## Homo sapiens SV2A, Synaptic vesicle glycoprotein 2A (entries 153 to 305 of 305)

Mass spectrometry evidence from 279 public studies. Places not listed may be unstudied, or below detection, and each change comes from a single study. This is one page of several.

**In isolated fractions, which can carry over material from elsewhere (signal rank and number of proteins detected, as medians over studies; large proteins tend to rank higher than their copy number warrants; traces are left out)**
angular gyrus, Sarkosyl-soluble fraction — no. 180 of 4000 (1 study)
IMR-5 cells, plasma membrane — no. 200 of 4500 (1 study)
brain, extracellular vesicles — no. 200 of 2400 (2 studies, 110 to 280)
cerebral cortex, synaptoneurosomes — no. 300 of 5400 (1 study)
prefrontal cortex, large extracellular vesicles — no. 140 of 1100 (1 study)
angular gyrus, sarkosyl-insoluble fraction — no. 420 of 7500 (1 study)
NGP cells, plasma membrane — no. 500 of 5500 (1 study)
cerebral cortex, synaptosomes — no. 210 of 840 (1 study)
NBL-S cells, plasma membrane — no. 540 of 4800 (1 study)
Kelly cells, plasma membrane — no. 470 of 3400 (1 study)
white matter, extracellular vesicles — no. 500 of 3500 (1 study)
NB-EBC1 cells, plasma membrane — no. 620 of 5000 (1 study)
SH-SY5Y cells, plasma membrane — no. 600 of 4600 (1 study)
SH-SY5Y cells, cell surface — no. 430 of 2300 (1 study)
HFFF-TERT fibroblasts, cell surface — no. 390 of 1900 (2 studies, 360 to 420)
frontal cortex, aggregate-depleted supernatant — no. 360 of 1500 (1 study)
substantia nigra, synaptosomes — no. 310 of 1100 (1 study)
HEK293T cells, extracellular vesicles — no. 500 of 2500 (1 study)
hippocampus, RIPA buffer extract — no. 680 of 4200 (1 study)
spinal cord, synaptoneurosomes — no. 830 of 5500 (1 study)
retina, RIPA buffer extract — no. 820 of 4600 (1 study)
iPSC-derived motor neurons, synaptosomes — no. 710 of 3300 (1 study)
SK-N-BE(2)-C cells, plasma membrane — no. 870 of 4900 (1 study)
TOM-1 cells, cell surface — no. 670 of 2300 (1 study)
hippocampus, lysis buffer extract — no. 1000 of 4300 (1 study)
cerebral cortex, microvessels — no. 1200 of 6100 (1 study)
NLF cells, plasma membrane — no. 1100 of 4300 (1 study)
neuroblastoma xenograft, plasma membrane — no. 1100 of 4300 (1 study)
SK-N-AS cells, plasma membrane — no. 1100 of 4400 (1 study)
rhabdomyosarcoma cells, membranes — no. 1300 of 4500 (1 study)

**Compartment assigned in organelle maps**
Golgi apparatus, including endosome and lysosome (UniProt gives presynapse and cytoplasmic vesicle) — HCC827 cells, U251 cells
cytoplasm — MRC-5 cells

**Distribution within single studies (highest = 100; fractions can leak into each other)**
central nervous system cancer cell lines 100, autonomic ganglia cancer cell lines 83, bone cancer cell lines 72, soft tissue cancer cell lines 62, down to kidney cancer cell lines 11
MDA-MB-157 cells 100, HCC38 cells 23, CAL-51 cells 20, SUM149PT cells 19, down to HCC1419 cells 8
cortical neurons 100, neural progenitor cells 3, induced pluripotent stem cells 3
induced pluripotent stem cells 100, embryoid bodies 86, foreskin fibroblasts 55
induced pluripotent stem cells 100, HT-29 cells 15, RKO cells 6
embryonic stem cells 100, embryoid bodies 86, foreskin fibroblasts 46
TOM-1 cells cell surface 100, SUP-B15 cells cell surface 64, REH cells cell surface 59, RS4;11 cells cell surface 43
HEL92.1.7 cells 100, Kasumi-1 cells 22, ME-1 cells 20, SKM-1 cells 16, down to SIG-M5 cells 6
SK-MEL-1 cells 100, A375 cells 83, SH-4 cells 83, RPMI-7951 cells 57, down to G-361 cells 23
SUP-B15 cells 100, COG-LL-332h cells 89, NALL-1 cells 88, P12-ICHIKAWA cells 79, down to SEM cells 15
TT cells 100, COR-L24 cells 28, KYSE-270 cells 1, SU.86.86 cells 1

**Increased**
human 1BR3-hTERT immortalized fibroblasts | 6 Gy irradiation (48 h) vs untreated, in PBRM1 knockout cells | 1.8x (n=2)
human A375 melanoma cells | gemcitabine (20 nM, 24 h) vs untreated | 1.6x (n=3)
human A375 melanoma cells | vemurafenib (24 h) vs untreated | 1.6x (n=3)
human A673 Ewing sarcoma cells | 3D culture vs 2D adherent culture, control shGFP cells | 1.3x (n=3)
human cerebral organoids derived from stem cells | day 70 vs day 0 of differentiation | 2x (n=4)
human cerebral organoids derived from stem cells | day 120 vs day 0 of differentiation | 2.1x (n=4)
primary human intrahepatic cholangiocytes grown in culture | 1 µM Compound X (18 h) vs DMSO vehicle | 2.2x (n=3)
primary human intrahepatic cholangiocytes grown in culture | 3 µM Compound X (18 h) vs DMSO vehicle | 2.7x (n=3)
cortical neurons differentiated from human induced pluripotent stem cells vs neural progenitor cells differentiated from human induced pluripotent stem cells | neurons vs neural progenitor cells | 24x (n=6)
10-week cortical organoids differentiated from human induced pluripotent stem cells vs human induced pluripotent stem cells (UCLiOO017-A-1 line) | cortical organoids (IDMA medium) vs undifferentiated iPSCs | 12x (n=3)
10-week cortical organoids differentiated from human induced pluripotent stem cells vs human induced pluripotent stem cells (UCLiOO017-A-1 line) | cortical organoids (BrainPhys medium) vs undifferentiated iPSCs | 18x (n=3)
normal human dermal fibroblasts cultured in vitro | conversion into adipocyte-like cells vs non-converted fibroblasts | 16x (n=6)
human neural stem cells differentiated in culture for 14 days vs human neural stem cells in culture | 14 days of differentiation (PBS) vs undifferentiated | 3.3x (n=3)
adipocytes differentiated in culture from stromal vascular fraction cells of human subcutaneous adipose tissue | rosiglitazone vs solvent control | 9.3x (n=7)
patient-derived GNS166 glioma stem cells cultured as adherent neural stem cell cultures | 5 µM FRB44 vs untreated | 1.9x (n=4)
patient-derived GNS166 glioma stem cells cultured as adherent neural stem cell cultures | 5 µM FRB56 vs untreated | 1.7x (n=4)
human HEK293 cells | COX6B1 knockout vs wild type | 1.9x (n=3)
human HEK293 cells | ATP5F1B knockout vs wild type | 2x (n=3)
human HEK293 cells | SDHA knockout vs control | 1.8x (n=3)
human HFF-1 foreskin fibroblasts | HCMV infection (72 h) vs mock, in wild-type cells | 2x (n=4)
human HFF-1 foreskin fibroblasts | HCMV infection (48 h) vs mock, in ZAP knockout cells | 2.1x (n=4)
human Huh7 hepatoma cells | MERS-CoV infection (24 h) vs mock | 1.4x (n=3)
human Huh7 hepatoma cells | 10 mM FAC with copper vs untreated | 1.5x (n=4)
proliferative early-passage human IMR90 lung fibroblasts | serum starvation (0.01% FBS, 1 day) vs complete medium | 2.5x (n=3)
human hiPSC-derived Ngn2-induced neurons vs human hiPSCs | Ngn2-induced neurons (18 days) vs hiPSCs | 7.5x (n=2)
H9 human embryonic stem cells differentiating into induced neurons by NGN2 induction | day 1 vs day 0 of neuronal differentiation | 1.3x (n=2)
human iPSC-derived NGN2-induced glial-free excitatory neurons (igNeurons) differentiated from iPSCs | 9 days of differentiation vs undifferentiated iPSCs | 7.4x (n=3)
human iPSC-derived NGN2-induced glial-free excitatory neurons (igNeurons) differentiated from iPSCs | day 40 neurons vs undifferentiated iPSCs | 14x (n=3)
human iPSC-derived cells carrying doxycycline-inducible NGN2, cultured feeder-free | day 7 of neuronal induction vs undifferentiated iPSCs | 4x (n=3)
human iPSC-derived cells carrying doxycycline-inducible NGN2, cultured feeder-free | day 14 of neuronal induction vs undifferentiated iPSCs | 7.5x (n=3)
human induced pluripotent stem cells 201B7 vs human dermal fibroblasts HDF1388 in culture | iPSC 201B7 vs parental dermal fibroblasts | 4.7x (n=3)
human KOLF2.1J iPSCs differentiated into neurons in culture | day 7 of neuronal differentiation vs undifferentiated iPSCs | 2.4x (n=5)
human KOLF2.1J iPSCs differentiated into neurons in culture | day 10 of neuronal differentiation vs undifferentiated iPSCs | 5.1x (n=5)
human KOLF2.1J iPSCs differentiated into neurons in culture | day 14 of neuronal differentiation vs undifferentiated iPSCs | 4.7x (n=5)
human KOLF2.1J iPSCs differentiated into neurons in culture | day 21 of neuronal differentiation vs undifferentiated iPSCs | 7.8x (n=5)
human KOLF2.1J iPSCs differentiated into neurons in culture | day 28 of neuronal differentiation vs undifferentiated iPSCs | 11x (n=5)
human K029A melanoma cells | chronic BRAF-inhibitor resistant vs parental, both DMSO-treated | 1.4x (n=3)
human LUHMES cells differentiated towards neurons in culture | day 15 of differentiation vs day 0, wild type | quantified only in WT day 15 (n=3)
early-stage non-small cell lung cancer tumours | squamous cell carcinoma vs adenocarcinoma | 1.4x (n=32)
early-stage non-small cell lung cancer tumours | large cell neuroendocrine carcinoma vs adenocarcinoma | 3.6x (n=10)
human LX2 hepatic stellate cells | A-83-01 vs no inhibitor, both with TGFb | 1.5x (n=3)
human iPSC-derived patterned motor neurons | differentiation time point 10 vs time point 1 | 4.4x (n=2)
in vitro differentiated human SGBS adipocytes | rosiglitazone vs DMSO (4 days) | 4.6x (n=4)
in vitro differentiated human SGBS adipocytes | 10 µM TBBPS vs DMSO (4 days) | 4.7x (n=4)
in vitro differentiated human SGBS adipocytes | rosiglitazone vs DMSO (8 days) | 8.2x (n=3)
in vitro differentiated human SGBS adipocytes | 10 µM TBBPS vs DMSO (8 days) | 7.2x (n=4)
in vitro differentiated human SGBS adipocytes | 10 µM TCBPS vs DMSO (8 days) | 3.7x (n=4)
human SH-SY5Y neuroblastoma cells | differentiated vs undifferentiated, wild type | 1.8x (n=3)
human SK-MEL-2 melanoma cells | CDS2 knockout vs control sgRNA | 1.7x (n=4)
intact dorsal forebrain-enriched telencephalic organoids grown from human H9 embryonic stem cells | day 60 vs day 40 | 1.6x (n=3)

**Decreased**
BRAF-inhibitor-resistant human A375R melanoma cells selected with PLX4032 | CR-1-31-B (10 nM, 36 h) vs DMSO | quantified only in A375R DMSO (n=4)
angular gyrus of human brain, sarkosyl-insoluble fraction | Alzheimer's disease vs age-matched controls | 1.6x (n=44)
cerebral organoids (35-40 days in vitro) differentiated from human induced pluripotent stem cells | schizophrenia patient-derived vs healthy control-derived | 1.8x (n=8)
embryoid bodies differentiated from human HS980 embryonic stem cells vs human HS980 embryonic stem cells | embryoid body differentiation vs undifferentiated stem cells | 1.4x (n=3)
human Hs578T breast cancer cells | CD44 siRNA knockdown vs control | 1.3x (n=3)
proliferative early-passage human IMR90 lung fibroblasts | Inflachromene (5 days) vs untreated | 2.2x (n=3)
induced hepatocytes differentiated from human iPSCs in culture vs human induced pluripotent stem cells | induced hepatocytes vs iPSCs, both control | 5.3x (n=5)
H9 human embryonic stem cells differentiating into induced neurons by NGN2 induction | day 4 vs day 0 of neuronal differentiation | 1.9x (n=2)
H9 human embryonic stem cells differentiating into induced neurons by NGN2 induction | day 6 vs day 0 of neuronal differentiation | 2x (n=2)
H9 human embryonic stem cells differentiating into induced neurons by NGN2 induction | day 8 vs day 0 of neuronal differentiation | 2.1x (n=2)
H9 human embryonic stem cells differentiating into induced neurons by NGN2 induction | day 10 vs day 0 of neuronal differentiation | 1.3x (n=2)
human induced pluripotent stem cells differentiated into keratinocytes in culture | day 17 of differentiation vs day 0 | 1.7x (n=5)
human KOLF2.1J iPSCs differentiated into neurons in culture | day 3 of neuronal differentiation vs undifferentiated iPSCs | 3.4x (n=5)
human Ff-I01 iPSCs differentiated into hepatocyte-like cells in 2D culture | day 4 of differentiation vs day 0 iPSCs | 2.8x (n=2)
human Ff-I01 iPSCs differentiated into hepatocyte-like cells in 2D culture | day 7 of differentiation vs day 0 iPSCs | 1.9x (n=3)
human Ff-I01 iPSCs differentiated into hepatocyte-like cells in 2D culture | day 9 of differentiation vs day 0 iPSCs | 2.5x (n=3)
human Ff-I01 iPSCs differentiated into hepatocyte-like cells in 2D culture | day 11 of differentiation vs day 0 iPSCs | 3.2x (n=3); this study has 3 more such comparisons
human JMSU1 bladder cancer cells | erdafitinib-resistant vs parental | 1.5x (n=3)
immortalized human KM155C25 skeletal muscle satellite cells | differentiation day 2 (48 h) vs proliferating myoblasts (day -1) | 1.7x (n=3)
immortalized human KM155C25 skeletal muscle satellite cells | differentiation day 3 (72 h) vs proliferating myoblasts (day -1) | 2x (n=3)
immortalized human KM155C25 skeletal muscle satellite cells | differentiation day 4 (96 h) vs proliferating myoblasts (day -1) | 2.1x (n=3)
human SH-SY5Y neuroblastoma cells | heterozygous USP7 knockout vs wild type, differentiated | 2.2x (n=3)
human pluripotent stem cells differentiating into cerebral organoids | 8 days vs 0 min of differentiation | 1.3x (n=4)
human naive pluripotent stem cells differentiated in 2D culture toward trophectoderm | 2% DMSO vs N2B27 medium without DMSO | 2.1x
human U251 glioblastoma cells under continuous temozolomide treatment | temozolomide for 21 days vs untreated | 1.6x (n=5)
human WERI-RB1 retinoblastoma cells | etoposide-resistant WERI-ETOR vs parental WERI-RB1 | 4.4x (n=5)
human WI-38 fibroblast cells | aging vs control | 4.4x

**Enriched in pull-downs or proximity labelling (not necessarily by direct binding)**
anti-FLAG pull-downs from human BT-16 atypical teratoid rhabdoid tumor cells | 3xFLAG-AMBRA1 pull-down vs 3xFLAG alone | 2.6x (n=5)
streptavidin pull-downs of BN2-labeled proteins from human cells with doxycycline-inducible APEX2-ILK | APEX2-ILK induced vs not induced | 2.6x (n=3)
anti-FLAG pull-downs from human HEK293 cells | FLAG-ACAD11 pull-down vs empty vector control pull-down | 3.6x (n=5)
anti-Strep pull-downs from human HEK293 Flp-In T-REx cells inducibly expressing SH-tagged bait | SH-SZT2 pull-down (starved) vs SH-GFP pull-down | 880x (n=6)
Strep-Tactin pull-downs from human HEK293 Jump-In cells expressing Strep-HA tagged bait | SLC6A8 wild-type pull-down vs GFP alone | 22x (n=2)
GFP-Trap pull-downs from human HEK293 cells overexpressing EGFP-tagged constructs | EGFP-MAST1 truncation mast27 pull-down vs EGFP alone | quantified only in MAST1 trunc 27 (n=3)
GFP-Trap pull-downs from human HEK293 cells overexpressing EGFP-tagged constructs | EGFP-MAST1 truncation mast116 pull-down vs EGFP alone | quantified only in MAST1 trunc 116 (n=3)
GFP-Trap pull-downs from human HEK293 cells overexpressing EGFP-tagged constructs | EGFP-MAST1 truncation mast168 pull-down vs EGFP alone | quantified only in MAST1 trunc 168 (n=3)
probe-labelling pull-downs from human HEK293 MSR cells | 10 uM Rabazi probe vs 10 uM rabeprazole without azide | 8.1x (n=3)
cell surface of human 293T cells | biotinylated glycoproteins vs non-biotinylated background, parental cells | 34x (n=4)
immunoprecipitates from human induced pluripotent stem cells | anti-G9a pull-down vs control IgG pull-down | quantified only in G9a IP (n=3, technical repeats)
streptavidin pull-downs from patient-derived glioblastoma culture U3047MG | endocytosed biotinylated capture vs control capture, hypoxia | 4.4x (n=3)
streptavidin pull-downs from patient-derived glioblastoma culture U3017MG | endocytosed biotinylated capture vs control capture, hypoxia | 5.1x (n=3)
anti-HA pull-downs from human SH-SY5Y cells stably expressing HA-FLAG-tagged proteins | HA-FLAG-CCNF pull-down vs HA-FLAG-TBC1D7 pull-down | quantified only in CCNF bait (n=3)
APEX2 proximity-labelling streptavidin pull-downs from human U2OS Flp-In T-REx cells expressing mitochondria-anchored FRB-FIS1 | APEX2-ULK1-K46I vs APEX2 alone, both tethered to mitochondria | 3.2x (n=3)
streptavidin pull-downs from human U87MG glioma cells | surface-biotinylated capture vs control capture, normoxia | 4.6x (n=3)
streptavidin pull-downs from human U87MG glioma cells | endocytosed biotinylated capture vs control capture, normoxia | 18x (n=3)

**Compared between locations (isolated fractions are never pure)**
extracellular vesicles isolated by density gradient from postmortem brain tissue of individuals with Alzheimer's disease | density fraction 4 (endo-lysosomal-enriched EVs) vs fraction 1 (plasma membrane-enriched EVs) | 1.8x higher (n=8)
cortical brain tissue of healthy adult humans | isolated cerebral vessels vs bulk cortical tissue | 4.8x lower (n=4)
Homo sapiens | fibroblasts vs iPSCs | 1.8x lower (n=3)
Homo sapiens | foreskin fibroblasts vs H9 embryonic stem cells | 2.1x lower (n=3)
Homo sapiens HEK293F cells | nuclear fraction vs cytoplasmic fraction | quantified only in cytoplasm input (n=4)
Homo sapiens | HT-29 cells vs iPSCs | 6.7x lower (n=3)
extracellular vesicles from conditioned medium of human Jurkat cells | 100,000 g pellet vs 10,000 g pellet | 2.3x higher (n=3)
Homo sapiens | islets vs exocrine tissue, non-pregnant | 2.5x higher (n=6)
Homo sapiens prefrontal cortex | large EVs vs small EVs, both from non-demented controls | 5.2x lower (n=3, technical repeats)
Homo sapiens | RKO cells vs iPSCs | 16x lower (n=3)
formalin-fixed paraffin-embedded mid-gestation human fetal brain tissue (14-16 gestational weeks) | spinal cord vs cerebral cortex | quantified only in spinal cord (n=6)
laser-microdissected formalin-fixed post-mortem human brain tissue | white matter vs cortex in control brain | 280x lower (n=3)

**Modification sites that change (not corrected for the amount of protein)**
S127 phosphorylation (Q7L0J3): human ACHN kidney cancer cells with RICTOR shRNA vs human ACHN kidney cancer cells with scrambled shRNA | RICTOR shRNA vs scrambled shRNA, both not irradiated | 2.2x lower (n=4)
S127 phosphorylation (Q7L0J3): human RPE1 epithelial cells | DYRK1B-SFB overexpression (doxycycline, 36 h) vs DYRK1B control line | 1.4x lower (n=2)
S127 phosphorylation (Q7L0J3): human pluripotent stem cells differentiating into cerebral organoids | 8 days vs 0 min of differentiation | 1.3x lower (n=4)
S45 phosphorylation (Q7L0J3): human RPE1 epithelial cells | DYRK1B-SFB overexpression (doxycycline, 36 h) vs DYRK1B control line | 1.4x higher (n=2)